**Gallus gallus MYO1E (Uncharacterized protein) [F1P4D9]**

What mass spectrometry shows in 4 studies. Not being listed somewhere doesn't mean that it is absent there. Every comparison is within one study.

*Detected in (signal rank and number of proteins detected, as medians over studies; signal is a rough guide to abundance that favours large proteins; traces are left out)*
- midbrain — rank 3100 of 5800 (1 study)
- chondrogenic micromass culture — rank 3800 of 5900 (1 study)
- liver — rank 3700 of 5300 (1 study)

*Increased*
- day 15 vs day 1 of chondrogenic culture — chondrogenic micromass cultures from chicken embryonic limb bud chondroprogenitor cells — 2x (n=3)
- day 6 vs day 1 of chondrogenic culture — chondrogenic micromass cultures from chicken embryonic limb bud chondroprogenitor cells — 1.6x (n=3)

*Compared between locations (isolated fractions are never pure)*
- migrasomes (collagen) vs cell body — Gallus gallus embryo cells — 2.1x lower (n=3)
- migrasomes (trypsin) vs cell body — Gallus gallus embryo cells — 1.9x lower (n=2)